## Alpha-ketoglutarate-supplemented glutamine-free versus regular medium: spent medium of human DIPG IV H3K27M cells

DIPG IV is a paediatric brainstem glioma line carrying the histone H3K27M mutation. Its survival in culture depends on glutamine, and cells deprived of glutamine can be rescued by adding alpha-ketoglutarate, the TCA-cycle intermediate that glutamine normally supplies. Here, spent medium from cells rescued this way was compared with spent medium from cells in regular glutamine-containing medium by GC-MS.

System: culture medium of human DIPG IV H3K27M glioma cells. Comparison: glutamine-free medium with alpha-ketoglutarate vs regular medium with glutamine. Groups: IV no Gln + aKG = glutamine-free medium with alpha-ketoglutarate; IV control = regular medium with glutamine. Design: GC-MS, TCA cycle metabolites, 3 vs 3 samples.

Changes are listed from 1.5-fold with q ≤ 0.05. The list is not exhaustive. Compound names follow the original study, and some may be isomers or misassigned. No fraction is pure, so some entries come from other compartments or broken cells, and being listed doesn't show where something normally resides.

Of 11 compounds tested, 2 were higher and 3 lower in “IV no Gln + aKG” than in “IV control”.

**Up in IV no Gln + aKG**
* Succinic acid | 24x
* 2-Hydroxyglutaric acid | 12x

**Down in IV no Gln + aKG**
* Aspartic acid | 28x
* Glutamic acid | 4.3x
* Lactic acid | 1.5x

Succinate and 2-hydroxyglutarate rise strongly, and both can be formed directly from the supplied alpha-ketoglutarate, by oxidative decarboxylation and by reduction respectively. Aspartate and glutamate are lower than in regular medium, consistent with the loss of glutamine as their nitrogen and carbon source.